## Homo sapiens POU3F2 – POU domain, class 3, transcription factor 2

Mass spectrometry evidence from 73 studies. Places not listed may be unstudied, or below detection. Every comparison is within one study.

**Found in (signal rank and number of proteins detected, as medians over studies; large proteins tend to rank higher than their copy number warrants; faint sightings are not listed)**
iPSC-derived dopaminergic neurons: rank 1300 of 8800 (1 study)
ventricular zone: rank 990 of 2600 (1 study)
iPSC-derived neurons: rank 1800 of 7500 (4 studies, 1400 to 3200)
NCI-H660 cells: rank 2300 of 9500 (1 study)
patient-derived glioblastoma cells: rank 1700 of 4100 (1 study)
U251 cells: rank 2200 of 6600 (2 studies, 1300 to 3200)
neural progenitor cells: rank 2600 of 7500 (2 studies, 2100 to 3200)
cortical organoids: rank 2200 of 4900 (3 studies, 1600 to 3300)
cerebral organoids: rank 2700 of 6800 (3 studies, 1300 to 2800)
pluripotent stem cell-derived neurons: rank 2100 of 4100 (1 study)
Ewing sarcoma xenograft tumors (Homo sapiens with Mus musculus): rank 2700 of 5600 (1 study)
induced neurons: rank 3300 of 8100 (2 studies, 580 to 6100)
neural stem cells: rank 3600 of 8400 (2 studies, 1100 to 6100)
medulloblastoma: rank 3400 of 7200 (1 study)
MelJuSo cells: rank 3300 of 6700 (1 study)
Flp-In T-REx 293 cells: rank 3800 of 8300 (1 study)
SK-MEL-2 cells: rank 3400 of 6600 (1 study)
LGG275 astrocytoma cells: rank 3100 of 5300 (1 study)
WaGa cells (Homo sapiens with Merkel cell polyomavirus): rank 2900 of 4200 (1 study)
iPSC-derived midbrain progenitor cells: rank 3700 of 6700 (1 study)
glioma stem cells: rank 4300 of 8500 (2 studies, 3600 to 5000)
MD55A3 cells: rank 4100 of 7700 (1 study)
brain organoids (Homo sapiens with Oropouche virus): rank 3500 of 5200 (1 study)
A375 cells: rank 4200 of 7400 (2 studies, 3900 to 4600)
HEK293 cells: rank 4600 of 8200 (10 studies, middle half 4200 to 4900)
Merkel cell carcinoma xenograft tumor (Homo sapiens with Mus musculus): rank 5700 of 11000 (1 study)
cancer cell lines: rank 4800 of 7300 (1 study)
T-REx-293 cells: rank 5500 of 8900 (1 study)
HEK293T cells: rank 5300 of 8100 (7 studies, 2200 to 6600)
iPSC-derived neuronal cells: rank 5200 of 7600 (1 study)
iPSC-derived neural cells: rank 5500 of 8300 (1 study)
SH-SY5Y cells: rank 6200 of 9500 (2 studies, 6000 to 6500)

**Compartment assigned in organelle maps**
nucleus: HEK293 cells

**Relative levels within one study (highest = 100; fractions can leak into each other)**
bone cancer cell lines 100, soft tissue cancer cell lines 3, pleura cancer cell lines 2, autonomic ganglia cancer cell lines 2
fractions of neural stem cells: nucleus 100, whole 28

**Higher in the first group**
day 25 vs day 0 of differentiation, in human cerebral organoids derived from stem cells: 1.7-fold (n=4)
day 43 vs day 0 of differentiation, in human cerebral organoids derived from stem cells: 1.7-fold (n=4)
cortical organoids (IDMA medium) vs undifferentiated iPSCs, in 10-week cortical organoids differentiated from human induced pluripotent stem cells vs human induced pluripotent stem cells (UCLiOO017-A-1 line): quantified only in IDMA organoid (n=3)
cortical organoids (BrainPhys medium) vs undifferentiated iPSCs, in 10-week cortical organoids differentiated from human induced pluripotent stem cells vs human induced pluripotent stem cells (UCLiOO017-A-1 line): quantified only in BrainPhys organoid (n=3)
FLAG-UPF3A overexpression vs wild type, in human HEK293 cells: quantified only in UPF3A overexpression (n=4)
day 1 vs day 0 of neuronal differentiation, in H9 human embryonic stem cells differentiating into induced neurons by NGN2 induction: 3.5-fold (n=2)
day 2 vs day 0 of neuronal differentiation, in H9 human embryonic stem cells differentiating into induced neurons by NGN2 induction: 9.1-fold (n=2)
day 4 vs day 0 of neuronal differentiation, in H9 human embryonic stem cells differentiating into induced neurons by NGN2 induction: 48-fold (n=2)
day 6 vs day 0 of neuronal differentiation, in H9 human embryonic stem cells differentiating into induced neurons by NGN2 induction: 59-fold (n=2); this study has 3 more such comparisons
day 3 of neuronal differentiation vs undifferentiated iPSCs, in human KOLF2.1J iPSCs differentiated into neurons in culture: 7.1-fold (n=5)
day 7 of neuronal differentiation vs undifferentiated iPSCs, in human KOLF2.1J iPSCs differentiated into neurons in culture: 8.4-fold (n=5)
day 10 of neuronal differentiation vs undifferentiated iPSCs, in human KOLF2.1J iPSCs differentiated into neurons in culture: 4.4-fold (n=5)
day 14 of neuronal differentiation vs undifferentiated iPSCs, in human KOLF2.1J iPSCs differentiated into neurons in culture: 3.2-fold (n=5); this study has 2 more such comparisons
day 3 vs day 0 of doxycycline-induced NGN3 differentiation, in human NGN3-inducible iPSC-derived neurons (NGN3m line) differentiated in culture: quantified only in Day 3 (n=3)
day 5 vs day 0 of doxycycline-induced NGN3 differentiation, in human NGN3-inducible iPSC-derived neurons (NGN3m line) differentiated in culture: quantified only in Day 5 (n=3)
day 120 vs day 40 in hSYN1::dTomato+ neurons, in hSYN1::dTomato-positive cells FACS-sorted from telencephalic organoids grown from human H9 dual reporter stem cells: 2.8-fold (n=3)
DOT1L inhibitor plus EZH2 inhibitor vs DMSO, in human OCI-Ly18 diffuse large B cell lymphoma cells: 1.7-fold (n=4)
day 18 vs day 0 of neuronal induction, 3D culture, in human ReNcell neural stem cells differentiated into neurons: 1.5-fold (n=2)
10 µM L41 (72 h) vs untreated, in human U251 glioblastoma cells: 2-fold (n=3)

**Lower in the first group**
vemurafenib (24 h) vs untreated, in human A375 melanoma cells: 1.8-fold (n=3)
riboflavin-deficient vs 1 µM riboflavin medium, 96 h, in human A375 melanoma cells: 1.7-fold (n=5)
riboflavin-deficient vs 1 µM riboflavin medium, 144 h, in human A375 melanoma cells: 2.3-fold (n=5)
doxycycline-induced EWSR1-FLI1 knockdown vs untreated, in human EW-1 Ewing sarcoma cells with doxycycline-inducible EWSR1-FLI1 shRNA: 1.7-fold (n=3)
doxycycline-induced EWSR1-ERG knockdown vs untreated, in human EW-3 Ewing sarcoma cells with doxycycline-inducible EWSR1-ERG shRNA: 2.9-fold (n=3)
KRAS G13D vs wild-type KRAS expression, in human HEK293 Flp-In T-REx cells with tetracycline-induced KRAS-APEX2 fusion: 1.7-fold (n=3)
cycloheximide (100 µg/ml, 24 h) vs DMSO, in human HEK293 cells: 1.4-fold (n=3)
CC-885 (1 µM, 24 h) vs DMSO, in human HEK293 cells: 1.4-fold (n=3)
COX6B1 knockout vs wild type, in human HEK293 cells: 3.2-fold (n=3)
ATP5F1B knockout vs wild type, in human HEK293 cells: 5.5-fold (n=3)
SDHA knockout vs control, in human HEK293 cells: 2.1-fold (n=3)
hypoxia (1% O2, 1 week) vs normoxia (21% O2), in human HEK293 wild-type cells: 2.2-fold (n=3)
DMAC1 knockout vs wild type, in human HEK293T cells: quantified only in wild type (n=3)
NDUFB10 knockout vs wild type, in human HEK293T cells: quantified only in wild type (n=3)
NDUFS2 knockout vs wild type, in human HEK293T cells: 2.3-fold (n=3)
ATP5PD knockout vs wild type, in human HEK293T cells: 1.6-fold (n=3)
MG132 vs DMSO in complete medium, in human HEK293T cells: 3.4-fold (n=4)
MLN4924 vs DMSO in complete medium, in human HEK293T cells: 3.3-fold (n=4)
MG132 vs DMSO in cysteine-free medium, in human HEK293T cells: 2-fold (n=4)
MLN4924 vs DMSO in cysteine-free medium, in human HEK293T cells: 2.4-fold (n=4)
ATG12 knockout vs wild type, in day-12 induced neurons derived from human H9 embryonic stem cells: 1.6-fold (n=3)
erdafitinib-resistant vs parental, in human JMSU1 bladder cancer cells: 2-fold (n=3)
pitavastatin (24 h) vs DMSO, in LacZ-expressing cells, in chronically BRAF-inhibitor adapted human K029A melanoma cells: 1.5-fold (n=3)
day 18 vs day 0 of neuronal induction, 2D culture, in human ReNcell neural stem cells differentiated into neurons: 1.5-fold (n=2)
CDS2 knockout vs control sgRNA, in human SK-MEL-2 melanoma cells: 1.6-fold (n=4)
temozolomide for 21 days vs untreated, in human U251 glioblastoma cells under continuous temozolomide treatment: 1.5-fold (n=5)

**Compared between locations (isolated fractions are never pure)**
cortical plate vs ventricular zone, in microdissected layers of human developing neocortex: 11-fold lower (n=4, technical repeats)
neurites vs somata, wild-type ZNF804A, in Homo sapiens iPSC-derived cortical neurons: 2-fold lower (n=5)
CD44-negative GLAST-negative oligodendrocyte-like cells vs CD44-positive GLAST-positive astrocyte-like cells, in sorted cells of the IDH1-mutant astrocytoma-derived line LGG275 after growth factor withdrawal: 1.6-fold higher (n=3)
nucleus vs whole cell input, in human neural stem cells: 3.6-fold higher (n=4)

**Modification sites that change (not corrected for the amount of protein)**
K347 acetylation (P20265): MS-275 (3 µM, 24 h) vs untreated, in human HAP1 cells: 1.4-fold higher (n=3)
K347 acetylation (P20265): catalytically inactive HDAC2 transgene vs wild type, in human HAP1 cells: 1.5-fold higher (n=3)
S341 phosphorylation (P20265): 10 µM L41 (72 h) vs untreated, in human U251 glioblastoma cells: 2-fold higher (n=4)